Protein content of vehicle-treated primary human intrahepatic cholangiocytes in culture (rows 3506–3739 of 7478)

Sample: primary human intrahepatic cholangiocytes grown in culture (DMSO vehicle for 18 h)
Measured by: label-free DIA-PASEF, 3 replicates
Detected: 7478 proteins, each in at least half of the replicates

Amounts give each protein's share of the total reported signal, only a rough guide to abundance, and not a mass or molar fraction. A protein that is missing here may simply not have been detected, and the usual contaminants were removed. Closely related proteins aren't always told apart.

3506. SUFU, Suppressor of fused homolog [Q9UMX1]; 29 ppm
3507. THADA, tRNA (32-2'-O)-methyltransferase regulator THADA [Q6YHU6]; 29 ppm
3508. ARMC6, Armadillo repeat-containing protein 6 [Q6NXE6]; 29 ppm
3509. UHRF1, E3 ubiquitin-protein ligase UHRF1 [Q96T88]; 29 ppm
3510. PIGT, GPI-anchor transamidase component PIGT [Q969N2]; 29 ppm
3511. FRMD6, FERM domain-containing protein 6 [Q96NE9]; 29 ppm
3512. TMEM41A, Transmembrane protein 41A [Q96HV5]; 29 ppm
3513. WDR55, WD repeat-containing protein 55 [Q9H6Y2]; 29 ppm
3514. NELFCD, Negative elongation factor C/D [Q8IXH7]; 29 ppm
3515. UXT, Protein UXT [Q9UBK9]; 29 ppm
3516. CBL, E3 ubiquitin-protein ligase CBL [P22681]; 29 ppm
3517. SELENOK, Selenoprotein K [Q9Y6D0]; 29 ppm
3518. VPS35L, VPS35 endosomal protein-sorting factor-like [Q7Z3J2]; 29 ppm
3519. CCDC9, Coiled-coil domain-containing protein 9 [Q9Y3X0]; 29 ppm
3520. BCAP29, B-cell receptor-associated protein 29 [Q9UHQ4]; 29 ppm
3521. CCDC93, Coiled-coil domain-containing protein 93 [Q567U6]; 29 ppm
3522. MRPS21, Small ribosomal subunit protein bS21m [P82921]; 29 ppm
3523. TAOK2, Serine/threonine-protein kinase TAO2 [Q9UL54]; 29 ppm
3524. POLR3F, DNA-directed RNA polymerase III subunit RPC6 [Q9H1D9]; 29 ppm
3525. ARHGEF10, Rho guanine nucleotide exchange factor 10 [O15013]; 29 ppm
3526. MRPS34, Small ribosomal subunit protein mS34 [P82930]; 29 ppm
3527. PLXNA1, Plexin-A1 [Q9UIW2]; 29 ppm
3528. PTGES2, Prostaglandin E synthase 2 [Q9H7Z7]; 29 ppm
3529. ACY1, Aminoacylase-1 [Q03154]; 29 ppm
3530. NF2, Merlin [P35240]; 29 ppm
3531. CIAO2A, Cytosolic iron-sulfur assembly component 2A [Q9H5X1]; 29 ppm
3532. ABHD10, Palmitoyl-protein thioesterase ABHD10, mitochondrial [Q9NUJ1]; 29 ppm
3533. CRIM1, Cysteine-rich motor neuron 1 protein [Q9NZV1]; 29 ppm
3534. SRGAP1, SLIT-ROBO Rho GTPase-activating protein 1 [Q7Z6B7]; 29 ppm
3535. GUSB, Beta-glucuronidase [P08236]; 29 ppm
3536. TMEM9B, Transmembrane protein 9B [Q9NQ34]; 29 ppm
3537. BRD4, Bromodomain-containing protein 4 [O60885]; 29 ppm
3538. PRRC2A, Protein PRRC2A [P48634]; 29 ppm
3539. NAPRT, Nicotinate phosphoribosyltransferase [Q6XQN6]; 29 ppm
3540. SMARCB1, SWI/SNF-related matrix-associated actin-dependent regulator of chromatin subfamily B member 1 [Q12824]; 29 ppm
3541. SRGAP2, SLIT-ROBO Rho GTPase-activating protein 2 [O75044]; 29 ppm
3542. RPS6KB1, Ribosomal protein S6 kinase beta-1 [P23443]; 29 ppm
3543. VRK2, Serine/threonine-protein kinase VRK2 [Q86Y07]; 29 ppm
3544. GNG5, Guanine nucleotide-binding protein G(I)/G(S)/G(O) subunit gamma-5 [P63218]; 29 ppm
3545. RBM34, RNA-binding protein 34 [P42696]; 29 ppm
3546. RB1, Retinoblastoma-associated protein [P06400]; 29 ppm
3547. POLR2G, DNA-directed RNA polymerase II subunit RPB7 [P62487]; 29 ppm
3548. ALG9, Alpha-1,2-mannosyltransferase ALG9 [Q9H6U8]; 29 ppm
3549. MTMR2, Phosphatidylinositol-3,5-bisphosphate 3-phosphatase MTMR2 [Q13614]; 29 ppm
3550. PALS1, Protein PALS1 [Q8N3R9]; 29 ppm
3551. MAN1B1, Endoplasmic reticulum mannosyl-oligosaccharide 1,2-alpha-mannosidase [Q9UKM7]; 29 ppm
3552. NRP1, Neuropilin-1 [O14786]; 29 ppm
3553. SLC35C1, GDP-fucose transporter 1 [Q96A29]; 29 ppm
3554. PCDH18, Protocadherin-18 [Q9HCL0]; 29 ppm, seen in 2 of 3
3555. HMBS, Porphobilinogen deaminase [P08397]; 29 ppm
3556. MRPL18, Large ribosomal subunit protein uL18m [Q9H0U6]; 29 ppm
3557. TRAPPC5, Trafficking protein particle complex subunit 5 [Q8IUR0]; 29 ppm
3558. ERG28, Ergosterol biosynthetic protein 28 homolog [Q9UKR5]; 29 ppm
3559. DDX49, Probable ATP-dependent RNA helicase DDX49 [Q9Y6V7]; 29 ppm
3560. STK38, Serine/threonine-protein kinase 38 [Q15208]; 29 ppm
3561. NAA16, N-alpha-acetyltransferase 16, NatA auxiliary subunit [Q6N069]; 29 ppm
3562. COG6, Conserved oligomeric Golgi complex subunit 6 [Q9Y2V7]; 29 ppm
3563. DIP2A, Disco-interacting protein 2 homolog A [Q14689]; 29 ppm
3564. PAAT, ATPase PAAT [Q9H8K7]; 29 ppm
3565. PTTG1IP, Pituitary tumor-transforming gene 1 protein-interacting protein [P53801]; 28 ppm
3566. DIP2B, Disco-interacting protein 2 homolog B [Q9P265]; 28 ppm
3567. GLA, Alpha-galactosidase A [P06280]; 28 ppm
3568. AKT1, RAC-alpha serine/threonine-protein kinase [P31749]; 28 ppm
3569. CDC42EP4, Cdc42 effector protein 4 [Q9H3Q1]; 28 ppm
3570. PPP1R9A, Neurabin-1 [Q9ULJ8]; 28 ppm
3571. CETN2, Centrin-2 [P41208]; 28 ppm
3572. RNF20, E3 ubiquitin-protein ligase BRE1A [Q5VTR2]; 28 ppm
3573. PPFIA1, Liprin-alpha-1 [Q13136]; 28 ppm
3574. CAPN5, Calpain-5 [O15484]; 28 ppm
3575. DOCK5, Dedicator of cytokinesis protein 5 [Q9H7D0]; 28 ppm
3576. MSH2, DNA mismatch repair protein Msh2 [P43246]; 28 ppm
3577. RNF114, E3 ubiquitin-protein ligase RNF114 [Q9Y508]; 28 ppm
3578. PAPPA, Pappalysin-1 [Q13219]; 28 ppm
3579. RNF14, E3 ubiquitin-protein ligase RNF14 [Q9UBS8]; 28 ppm
3580. PGK2, Phosphoglycerate kinase 2 [P07205]; 28 ppm
3581. IFIT2, Interferon-induced protein with tetratricopeptide repeats 2 [P09913]; 28 ppm
3582. DNAJC2, DnaJ homolog subfamily C member 2 [Q99543]; 28 ppm
3583. EPB41L1, Band 4.1-like protein 1 [Q9H4G0]; 28 ppm
3584. RHOB, Rho-related GTP-binding protein RhoB [P62745]; 28 ppm
3585. DIAPH2, Protein diaphanous homolog 2 [O60879]; 28 ppm
3586. FHOD1, FH1/FH2 domain-containing protein 1 [Q9Y613]; 28 ppm
3587. GLTP, Glycolipid transfer protein [Q9NZD2]; 28 ppm
3588. WDR6, tRNA (34-2'-O)-methyltransferase regulator WDR6 [Q9NNW5]; 28 ppm
3589. XXYLT1, Xyloside xylosyltransferase 1 [Q8NBI6]; 28 ppm
3590. SDHC, Succinate dehydrogenase cytochrome b560 subunit, mitochondrial [Q99643]; 28 ppm
3591. ACADSB, Short/branched chain specific acyl-CoA dehydrogenase, mitochondrial [P45954]; 28 ppm
3592. MAIP1, m-AAA protease-interacting protein 1, mitochondrial [Q8WWC4]; 28 ppm
3593. CARD19, Caspase recruitment domain-containing protein 19 [Q96LW7]; 28 ppm
3594. NECTIN3, Nectin-3 [Q9NQS3]; 28 ppm
3595. KDM3B, Lysine-specific demethylase 3B [Q7LBC6]; 28 ppm
3596. ALG8, Dolichyl pyrophosphate Glc1Man9GlcNAc2 alpha-1,3-glucosyltransferase [Q9BVK2]; 28 ppm
3597. RETSAT, All-trans-retinol 13,14-reductase [Q6NUM9]; 28 ppm
3598. CHST14, Carbohydrate sulfotransferase 14 [Q8NCH0]; 28 ppm
3599. ETFDH, Electron transfer flavoprotein-ubiquinone oxidoreductase, mitochondrial [Q16134]; 28 ppm
3600. OSBPL9, Oxysterol-binding protein-related protein 9 [Q96SU4]; 28 ppm
3601. WLS, Protein wntless homolog [Q5T9L3]; 28 ppm
3602. MRPL27, Large ribosomal subunit protein bL27m [Q9P0M9]; 28 ppm
3603. RDH14, Retinol dehydrogenase 14 [Q9HBH5]; 28 ppm
3604. C4A/C4B, Complement C4-A [P0C0L4]; 28 ppm
3605. CHD3, Chromodomain-helicase-DNA-binding protein 3 [Q12873]; 28 ppm
3606. MSMO1, Methylsterol monooxygenase 1 [Q15800]; 28 ppm
3607. EIF1AD, Probable RNA-binding protein EIF1AD [Q8N9N8]; 28 ppm
3608. FRG1, Protein FRG1 [Q14331]; 28 ppm
3609. RAP2B, Ras-related protein Rap-2b [P61225]; 28 ppm
3610. PWP2, Periodic tryptophan protein 2 homolog [Q15269]; 28 ppm
3611. MED23, Mediator of RNA polymerase II transcription subunit 23 [Q9ULK4]; 28 ppm
3612. TELO2, Telomere length regulation protein TEL2 homolog [Q9Y4R8]; 28 ppm
3613. CHPF2, Chondroitin sulfate glucuronyltransferase [Q9P2E5]; 28 ppm
3614. NDC80, Kinetochore protein NDC80 homolog [O14777]; 28 ppm
3615. QTRT1, Queuine tRNA-ribosyltransferase catalytic subunit 1 [Q9BXR0]; 28 ppm
3616. NDUFB7, NADH dehydrogenase [ubiquinone] 1 beta subcomplex subunit 7 [P17568]; 28 ppm
3617. PDGFRB, Platelet-derived growth factor receptor beta [P09619]; 28 ppm
3618. FASTKD5, FAST kinase domain-containing protein 5, mitochondrial [Q7L8L6]; 28 ppm
3619. CDK9, Cyclin-dependent kinase 9 [P50750]; 28 ppm
3620. CBLB, E3 ubiquitin-protein ligase CBL-B [Q13191]; 28 ppm
3621. PNPLA8, Calcium-independent phospholipase A2-gamma [Q9NP80]; 28 ppm
3622. CDK6, Cyclin-dependent kinase 6 [Q00534]; 28 ppm
3623. PHF5A, PHD finger-like domain-containing protein 5A [Q7RTV0]; 28 ppm
3624. PSMG3, Proteasome assembly chaperone 3 [Q9BT73]; 28 ppm
3625. TIMM17B, Mitochondrial import inner membrane translocase subunit Tim17-B [O60830]; 28 ppm
3626. SPTY2D1, Protein SPT2 homolog [Q68D10]; 28 ppm
3627. SHPK, Sedoheptulokinase [Q9UHJ6]; 28 ppm
3628. TMA7, Translation machinery-associated protein 7 [Q9Y2S6]; 28 ppm, seen in 2 of 3
3629. RTF1, RNA polymerase-associated protein RTF1 homolog [Q92541]; 28 ppm
3630. PTPN9, Tyrosine-protein phosphatase non-receptor type 9 [P43378]; 28 ppm
3631. EXT2, Exostosin-2 [Q93063]; 28 ppm
3632. SPRY4, Protein sprouty homolog 4 [Q9C004]; 28 ppm
3633. WDR75, WD repeat-containing protein 75 [Q8IWA0]; 28 ppm
3634. BICD1, Protein bicaudal D homolog 1 [Q96G01]; 28 ppm
3635. UPF2, Regulator of nonsense transcripts 2 [Q9HAU5]; 28 ppm
3636. SORT1, Sortilin [Q99523]; 28 ppm
3637. ATP6AP1, V-type proton ATPase subunit S1 [Q15904]; 28 ppm
3638. CREB3L1, Cyclic AMP-responsive element-binding protein 3-like protein 1 [Q96BA8]; 28 ppm
3639. GNA12, Guanine nucleotide-binding protein subunit alpha-12 [Q03113]; 28 ppm
3640. DNAJC17, DnaJ homolog subfamily C member 17 [Q9NVM6]; 28 ppm
3641. COG8, Conserved oligomeric Golgi complex subunit 8 [Q96MW5]; 28 ppm
3642. IRF2BPL, Probable E3 ubiquitin-protein ligase IRF2BPL [Q9H1B7]; 28 ppm
3643. FAM162A, Protein FAM162A [Q96A26]; 28 ppm
3644. RASA3, Ras GTPase-activating protein 3 [Q14644]; 28 ppm
3645. POLR1E, DNA-directed RNA polymerase I subunit RPA49 [Q9GZS1]; 28 ppm
3646. CDH13, Cadherin-13 [P55290]; 28 ppm
3647. TTC13, Tetratricopeptide repeat protein 13 [Q8NBP0]; 27 ppm
3648. WASF2, Actin-binding protein WASF2 [Q9Y6W5]; 27 ppm
3649. GLMN, Glomulin [Q92990]; 27 ppm
3650. PRRC2B, Protein PRRC2B [Q5JSZ5]; 27 ppm
3651. TBC1D5, TBC1 domain family member 5 [Q92609]; 27 ppm
3652. CTDP1, RNA polymerase II subunit A C-terminal domain phosphatase [Q9Y5B0]; 27 ppm
3653. RFC4, Replication factor C subunit 4 [P35249]; 27 ppm
3654. SMIM20, Small integral membrane protein 20 [Q8N5G0]; 27 ppm
3655. LEMD3, Inner nuclear membrane protein Man1 [Q9Y2U8]; 27 ppm
3656. AKAP13, A-kinase anchor protein 13 [Q12802]; 27 ppm
3657. BORCS5, BLOC-1-related complex subunit 5 [Q969J3]; 27 ppm
3658. TCAF2, TRPM8 channel-associated factor 2 [A6NFQ2]; 27 ppm
3659. SPPL2B, Signal peptide peptidase-like 2B [Q8TCT7]; 27 ppm
3660. ATP11C, Phospholipid-transporting ATPase IG [Q8NB49]; 27 ppm
3661. COX7B, Cytochrome c oxidase subunit 7B, mitochondrial [P24311]; 27 ppm
3662. AARSD1, Alanyl-tRNA editing protein Aarsd1 [Q9BTE6]; 27 ppm
3663. SDAD1, Protein SDA1 homolog [Q9NVU7]; 27 ppm
3664. TOM1L2, TOM1-like protein 2 [Q6ZVM7]; 27 ppm
3665. DDX31, ATP-dependent DNA helicase DDX31 [Q9H8H2]; 27 ppm
3666. SLC35E1, Solute carrier family 35 member E1 [Q96K37]; 27 ppm
3667. VPS37B, Vacuolar protein sorting-associated protein 37B [Q9H9H4]; 27 ppm
3668. DUSP11, RNA/RNP complex-1-interacting phosphatase [O75319]; 27 ppm
3669. WTAP, Pre-mRNA-splicing regulator WTAP [Q15007]; 27 ppm
3670. LRRC8C, Volume-regulated anion channel subunit LRRC8C [Q8TDW0]; 27 ppm
3671. VPS11, Vacuolar protein sorting-associated protein 11 homolog [Q9H270]; 27 ppm
3672. FLYWCH2, FLYWCH family member 2 [Q96CP2]; 27 ppm
3673. TPMT, Thiopurine S-methyltransferase [P51580]; 27 ppm
3674. PRPF38A, Pre-mRNA-splicing factor 38A [Q8NAV1]; 27 ppm
3675. DSE, Dermatan-sulfate epimerase [Q9UL01]; 27 ppm
3676. GRK2, Beta-adrenergic receptor kinase 1 [P25098]; 27 ppm
3677. LARP7, La-related protein 7 [Q4G0J3]; 27 ppm
3678. RABEP2, Rab GTPase-binding effector protein 2 [Q9H5N1]; 27 ppm
3679. SBNO1, Protein strawberry notch homolog 1 [A3KN83]; 27 ppm
3680. DCLK1, Serine/threonine-protein kinase DCLK1 [O15075]; 27 ppm
3681. BTAF1, TATA-binding protein-associated factor 172 [O14981]; 27 ppm
3682. SLX9, Ribosome biogenesis protein SLX9 homolog [Q9NSI2]; 27 ppm
3683. NDUFAF4, NADH dehydrogenase [ubiquinone] 1 alpha subcomplex assembly factor 4 [Q9P032]; 27 ppm
3684. COPRS, Coordinator of PRMT5 and differentiation stimulator [Q9NQ92]; 27 ppm
3685. GTF2B, Transcription initiation factor IIB [Q00403]; 27 ppm
3686. RIMOC1, RAB7A-interacting MON1-CCZ1 complex subunit 1 [A6NDU8]; 27 ppm
3687. ANAPC1, Anaphase-promoting complex subunit 1 [Q9H1A4]; 27 ppm
3688. PSME3IP1, PSME3-interacting protein [Q9GZU8]; 27 ppm
3689. PSPH, Phosphoserine phosphatase [P78330]; 27 ppm
3690. FITM2, Acyl-coenzyme A diphosphatase FITM2 [Q8N6M3]; 27 ppm
3691. BAZ1A, Bromodomain adjacent to zinc finger domain protein 1A [Q9NRL2]; 27 ppm
3692. GIT2, ARF GTPase-activating protein GIT2 [Q14161]; 27 ppm
3693. APPL2, DCC-interacting protein 13-beta [Q8NEU8]; 27 ppm
3694. ARSA, Arylsulfatase A [P15289]; 27 ppm
3695. DERL2, Derlin-2 [Q9GZP9]; 27 ppm
3696. STK17A, Serine/threonine-protein kinase 17A [Q9UEE5]; 27 ppm
3697. DMAC2L, ATP synthase subunit s, mitochondrial [Q99766]; 27 ppm
3698. CSNK1A1, Casein kinase I isoform alpha [P48729]; 27 ppm
3699. SUPT6H, Transcription elongation factor SPT6 [Q7KZ85]; 27 ppm
3700. MAP3K5, Mitogen-activated protein kinase kinase kinase 5 [Q99683]; 27 ppm
3701. PDPR, Pyruvate dehydrogenase phosphatase regulatory subunit, mitochondrial [Q8NCN5]; 27 ppm
3702. GALNS, N-acetylgalactosamine-6-sulfatase [P34059]; 27 ppm
3703. EFR3A, Protein EFR3 homolog A [Q14156]; 27 ppm
3704. CASP6, Caspase-6 [P55212]; 27 ppm
3705. PHKB, Phosphorylase b kinase regulatory subunit beta [Q93100]; 27 ppm
3706. INPP5F, Phosphatidylinositide phosphatase SAC2 [Q9Y2H2]; 27 ppm
3707. DAGLB, Diacylglycerol lipase-beta [Q8NCG7]; 27 ppm
3708. ORMDL1, ORM1-like protein 1 [Q9P0S3]; 27 ppm
3709. NCK2, Cytoplasmic protein NCK2 [O43639]; 27 ppm
3710. USP4, Ubiquitin carboxyl-terminal hydrolase 4 [Q13107]; 27 ppm
3711. STAT6, Signal transducer and activator of transcription 6 [P42226]; 27 ppm
3712. PUS1, Pseudouridylate synthase 1 homolog [Q9Y606]; 27 ppm
3713. RBM5, RNA-binding protein 5 [P52756]; 27 ppm
3714. PPWD1, Peptidylprolyl isomerase domain and WD repeat-containing protein 1 [Q96BP3]; 27 ppm
3715. OAS3, 2'-5'-oligoadenylate synthase 3 [Q9Y6K5]; 27 ppm
3716. AGPAT3, 1-acyl-sn-glycerol-3-phosphate acyltransferase gamma [Q9NRZ7]; 27 ppm
3717. CENPV, Centromere protein V [Q7Z7K6]; 27 ppm
3718. TPRKB, EKC/KEOPS complex subunit TPRKB [Q9Y3C4]; 27 ppm
3719. LRRC8D, Volume-regulated anion channel subunit LRRC8D [Q7L1W4]; 27 ppm
3720. SERGEF, Secretion-regulating guanine nucleotide exchange factor [Q9UGK8]; 26 ppm
3721. MORF4L2, Mortality factor 4-like protein 2 [Q15014]; 26 ppm
3722. PRKACB, cAMP-dependent protein kinase catalytic subunit beta [P22694]; 26 ppm
3723. UFSP2, Ufm1-specific protease 2 [Q9NUQ7]; 26 ppm
3724. IKBKG, NF-kappa-B essential modulator [Q9Y6K9]; 26 ppm
3725. CSTF1, Cleavage stimulation factor subunit 1 [Q05048]; 26 ppm
3726. COMMD9, COMM domain-containing protein 9 [Q9P000]; 26 ppm
3727. IPO11, Importin-11 [Q9UI26]; 26 ppm
3728. DLGAP4, Disks large-associated protein 4 [Q9Y2H0]; 26 ppm
3729. ALG11, GDP-Man:Man(3)GlcNAc(2)-PP-Dol alpha-1,2-mannosyltransferase [Q2TAA5]; 26 ppm
3730. MRPL34, Large ribosomal subunit protein bL34m [Q9BQ48]; 26 ppm
3731. COMMD10, COMM domain-containing protein 10 [Q9Y6G5]; 26 ppm
3732. TAMM41, Phosphatidate cytidylyltransferase, mitochondrial [Q96BW9]; 26 ppm
3733. RHOT1, Mitochondrial Rho GTPase 1 [Q8IXI2]; 26 ppm
3734. ITFG1, T-cell immunomodulatory protein [Q8TB96]; 26 ppm
3735. EIF4ENIF1, Eukaryotic translation initiation factor 4E transporter [Q9NRA8]; 26 ppm
3736. UBE2S, Ubiquitin-conjugating enzyme E2 S [Q16763]; 26 ppm
3737. HEATR6, HEAT repeat-containing protein 6 [Q6AI08]; 26 ppm
3738. ATP5F1E/ATP5F1EP2, ATP synthase F(1) complex subunit epsilon, mitochondrial [P56381]; 26 ppm
3739. JTB, Protein JTB [O76095]; 26 ppm